## GTPBP8 (GTP-binding protein 8) in Homo sapiens

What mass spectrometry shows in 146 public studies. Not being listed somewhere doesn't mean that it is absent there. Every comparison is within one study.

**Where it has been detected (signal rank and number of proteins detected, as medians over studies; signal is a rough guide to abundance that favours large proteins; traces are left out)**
Flp-In T-REx 293 cells; rank 2500 of 8300 (1 study)
BE(2)-C cells; rank 2800 of 7400 (1 study)
SW620 cells; rank 2700 of 6800 (1 study)
KM12C cells; rank 2900 of 6800 (1 study)
PEO1 cells; rank 2800 of 6300 (1 study)
SK-N-BE(2) cells; rank 3400 of 7600 (1 study)
pancreatic cancer cells; rank 3000 of 5900 (2 studies, 1700 to 4400)
low-grade serous ovarian cancer cells; rank 2300 of 3400 (1 study)
Panc-1 cells; rank 3400 of 6600 (3 studies, 3200 to 5300)
N/TERT-1 keratinocytes; rank 3500 of 6900 (1 study)
iPSC-derived dopaminergic neurons; rank 3900 of 8800 (1 study)
SaOS-2 cells; rank 3100 of 5400 (2 studies, 1800 to 4400)
KM12SM cells; rank 3500 of 6700 (1 study)
cancer cell lines; rank 3500 of 6600 (1 study)
HEK293T cells; rank 3700 of 7400 (13 studies, middle half 3000 to 4600)
Huh7 cells; rank 4000 of 8200 (5 studies, 2800 to 5900)
QBI-293 cells; rank 3800 of 7000 (1 study)
SW480 cells; rank 4000 of 7700 (2 studies, 3600 to 4400)
lymphoma cell lines; rank 4400 of 9100 (1 study)
293T cells; rank 4000 of 7600 (1 study)
hESC-derived organoids; rank 3900 of 7200 (1 study)
Huh7 cells (Homo sapiens with Severe acute respiratory syndrome coronavirus 2); rank 4100 of 7600 (1 study)
293T cells (Homo sapiens with Severe acute respiratory syndrome coronavirus 2); rank 4200 of 7600 (1 study)
OV231 cells; rank 4000 of 7200 (1 study)
iPSC-derived cardiac cells; rank 4000 of 6800 (1 study)
HT-1080 cells; rank 4500 of 8500 (2 studies, 3600 to 5300)
prostate cancer cells; rank 4700 of 9600 (1 study)
OVCAR-3 cells; rank 4500 of 8700 (2 studies, 4100 to 4900)
LNCaP cells; rank 4200 of 7700 (2 studies, 4100 to 4400)
CD4+ T cells; rank 4300 of 7700 (2 studies, 3200 to 5400)
VL-17A cells; rank 3800 of 6100 (1 study)
induced pluripotent stem cells; rank 4400 of 7900 (9 studies, middle half 4100 to 4600)
fibroblasts; rank 4300 of 7600 (1 study)
PC-3 cells; rank 4500 of 8300 (2 studies, 3200 to 5900)
proximal tubular epithelial cells; rank 4000 of 6400 (1 study)
BLM cells; rank 4400 of 7700 (1 study)
A375 cells; rank 4200 of 7100 (2 studies, 3000 to 5400)
iPSC-derived cardiomyocytes; rank 5300 of 11000 (1 study)
cancer-associated fibroblasts; rank 4100 of 6400 (1 study)
A431 cells; rank 4600 of 7900 (1 study)
HepG2 cells; rank 4700 of 8200 (6 studies, 3800 to 5800)
SK-MEL-147 cells; rank 4600 of 8000 (1 study)
EBC-1 cells; rank 4400 of 7100 (1 study)
H441 cells; rank 4600 of 7700 (2 studies, 4200 to 5000)
HEK293 cells; rank 4700 of 8000 (12 studies, middle half 3800 to 5500)
MDA-MB-231 cells; rank 5100 of 9400 (1 study)
U-87 MG cells; rank 4700 of 7900 (2 studies, 4300 to 5100)
PSN1 cells; rank 5000 of 8900 (1 study)
U2OS cells; rank 4800 of 8000 (5 studies, 2700 to 5500)
NCI-H1975 cells; rank 4800 of 7900 (1 study)
HAP1 cells; rank 4600 of 7100 (3 studies, 2900 to 5200)
MEG-01 cells; rank 4700 of 7400 (1 study)
MM.1S cells; rank 4700 of 7600 (2 studies, 4300 to 5200)
22Rv1 cells; rank 4600 of 7000 (2 studies, 4300 to 4900)
MCF10A cells; rank 4800 of 7800 (2 studies, 4300 to 5300)
MV4-11 cells; rank 5000 of 8400 (2 studies, 4400 to 5600)
NCI-H660 cells; rank 5400 of 9500 (1 study)
HCT116 cells; rank 4900 of 7700 (6 studies, 3500 to 6100)
SH-SY5Y cells; rank 5400 of 9400 (5 studies, 4200 to 5900)
SK-MEL-28 cells; rank 5800 of 11000 (1 study)
HaCaT cells (Homo sapiens with Human alphaherpesvirus 1); rank 4600 of 6600 (1 study)
T-REx-293 cells; rank 5400 of 8900 (1 study)
MIA PaCa-2 cells; rank 5300 of 8600 (1 study)
embryoid bodies; rank 5700 of 9500 (1 study)
mobilized peripheral blood CD34+ cells; rank 5300 of 8300 (1 study)
K562 cells; rank 5200 of 7700 (2 studies, 4800 to 5600)
RKO cells; rank 5100 of 7400 (1 study)
HT-29 cells; rank 5700 of 9100 (3 studies, 1900 to 5700)
SK-MEL-2 cells; rank 5300 of 8000 (1 study)
SW1463 cells; rank 5500 of 8600 (1 study)
A549 cells; rank 5400 of 8100 (5 studies, 3800 to 5600)
LPS141 cells; rank 5400 of 8200 (1 study)
1321N1 cells; rank 6200 of 11000 (1 study)
MCF7 cells; rank 5500 of 8300 (2 studies, 5400 to 5500)
LS1034 cells; rank 5400 of 7900 (1 study)
HMC3 cells; rank 5500 of 8200 (1 study)
LS180 cells; rank 6400 of 11000 (1 study)
BT-20 cells; rank 5600 of 8100 (1 study)
trophectoderm-like cells; rank 6000 of 8600 (1 study)
D283 Med cells; rank 6400 of 9600 (1 study)
embryonic stem cells; rank 6300 of 9000 (3 studies, 3700 to 6300)
Merkel cell carcinoma xenograft tumor (Homo sapiens with Mus musculus); rank 7000 of 11000 (1 study)
MDA-MB-468 cells; rank 7000 of 11000 (1 study)

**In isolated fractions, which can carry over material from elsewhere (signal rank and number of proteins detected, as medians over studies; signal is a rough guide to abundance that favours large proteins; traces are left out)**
SH-SY5Y cells, mitochondria; rank 820 of 3000 (1 study)

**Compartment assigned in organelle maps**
mitochondrion; U2OS cells, NCI-H1568 cells, NCI-H1975 cells, NCI-H727 cells, Flp-In 293 cells, MRC-5 cells, HEK293 cells
mitochondrial membrane; HCC827 cells, MCF7 cells, NCI-H322 cells, U251 cells

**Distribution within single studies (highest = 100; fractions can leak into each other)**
Hep3B cells 100, PH5CH hepatocytes 83, Huh7 cells 66, HuH-6 cells 64, down to SNU-387 cells 6
PH5CM-LTb1 cells 100, PH5CH-LTm cells 74, Hep3B cells 70, PH5CH cells 58, down to SNU-387 cells 4

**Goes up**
22Rv1 prostate cancer cells vs benign RWPE-1 cells, both in MEM — human 22Rv1 prostate cancer cells vs human RWPE-1 benign prostate epithelial cells — 1.6x (n=3)
adrenocortical tumour vs normal adrenal tissue — adrenal gland tissue from children — 1.6x (n=32)
MFN2-FLAG re-expression vs MFN2 knockout — human HEK293 cells — 1.5x (n=5)
chronic heat stress 39 °C for 1 day vs 37 °C, wild type — human HEK293T cells — 1.8x (n=3)
chronic heat stress 39 °C for 4 days vs 37 °C, wild type — human HEK293T cells — 1.7x (n=3)
iPSC 201B7 vs parental dermal fibroblasts — human induced pluripotent stem cells 201B7 vs human dermal fibroblasts HDF1388 in culture — 3x (n=3)
LNCaP prostate cancer cells vs benign RWPE-1 cells, both in MEM — human LNCaP prostate cancer cells vs human RWPE-1 benign prostate epithelial cells — 1.8x (n=3)
retinoic acid in 10% FBS for 6 days vs undifferentiated — human SH-SY5Y neuroblastoma cells — 2x (n=3)
TBXT-inhibiting DARPin D4 vs control DARPin E3_5, both with non-targeting sgRNA — human UM-Chor1 chordoma cells expressing Cas9 — 2.4x (n=3)
TBXT-inhibiting DARPin D4 vs control DARPin E3_5, both with IGFBP3 knockout — human UM-Chor1 chordoma cells expressing Cas9 — 1.9x (n=3)

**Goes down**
IMT1 (48 h) vs untreated — cultured human cancer cells — 1.8x (n=5)
Torin vs DMSO — cultured human cells (FamC set) — 1.3x (n=4)
auxin-induced UPF1 depletion (24 h) vs DMSO — human HCT116 cells with auxin-inducible degron-tagged UPF1 — 2x (n=4)
COX6B1 knockout vs wild type — human HEK293 cells — 1.9x (n=3)
ATP5F1B knockout vs wild type — human HEK293 cells — 1.5x (n=3)
hypoxia (1% O2, 1 week) vs normoxia (21% O2) — human HEK293 wild-type cells — 1.9x (n=3)
RSL3 vs vehicle (DMSO) — human HT-1080 fibrosarcoma cells — 1.3x (n=3)
Ngn2-induced neurons (18 days) vs hiPSCs — human hiPSC-derived Ngn2-induced neurons vs human hiPSCs — 8.7x (n=2)
day 7 of neuronal induction vs undifferentiated iPSCs — human iPSC-derived cells carrying doxycycline-inducible NGN2, cultured feeder-free — quantified only in iPSC (n=3)
day 14 of neuronal induction vs undifferentiated iPSCs — human iPSC-derived cells carrying doxycycline-inducible NGN2, cultured feeder-free — 1.9x (n=3)
day 17 of differentiation vs day 0 — human induced pluripotent stem cells differentiated into keratinocytes in culture — 1.5x (n=5)
day 7 of neuronal differentiation vs undifferentiated iPSCs — human KOLF2.1J iPSCs differentiated into neurons in culture — 1.7x (n=5)
day 14 of neuronal differentiation vs undifferentiated iPSCs — human KOLF2.1J iPSCs differentiated into neurons in culture — 3.4x (n=5)
10 nM R1881 vs ethanol vehicle — human LNCaP cells grown in charcoal-stripped serum medium — 1.6x (n=3)
STARD7 shRNA knockdown vs control shRNA — human MCF7 breast cancer cells — 1.7x (n=3)
CD44 siRNA knockdown vs control — human MDA-MB-231 breast cancer cells — 1.4x (n=3)
hypoxia vs normoxia, both at pH 6.4 — human SW1222 colorectal cancer cells — 2.3x (n=3)

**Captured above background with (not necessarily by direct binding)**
ATP5A pull-down vs mitochondrial-targeted control, empty vector, DMSO — streptavidin pull-downs of mitochondrial fractions from human cultured cells expressing TurboID (BF) fusions — 2.1x (n=3)
GTPBP8-BirA* vs mitochondrial targeting sequence-BirA* control — streptavidin pull-downs of biotinylated proteins from mitochondria of human HEK293 Flp-In T-REx cells expressing BirA* fusions — 200x (n=3)
GTPBP8 S124A-BirA* vs mitochondrial targeting sequence-BirA* control — streptavidin pull-downs of biotinylated proteins from mitochondria of human HEK293 Flp-In T-REx cells expressing BirA* fusions — 200x (n=3)
anti-SSBP1 antibody vs control IgG — antibody-guided proximity-labeling pull-downs from human HEK293T cells — quantified only in SSBP1 antibody (n=3)
TOMM22-FLAG pull-down vs empty vector pull-down — anti-FLAG pull-downs from mitochondria of human HEK293T cells — 2.2x (n=4)

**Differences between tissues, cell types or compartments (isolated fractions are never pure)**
nucleus vs cytosol, resting cells — Homo sapiens CD4+ T cells — 2.7x higher (n=3)
HepG2 cells vs PH5CH hepatocytes — Homo sapiens — 1.8x lower (n=3)
HLE cells vs PH5CH hepatocytes — Homo sapiens — 3.4x lower (n=3)
MoVes vs small EVs — extracellular vesicles from human MDA-MB-231 breast cancer cells — 13x higher (n=3)
nucleus vs cytosol — human neural stem cells — 1.7x higher (n=4)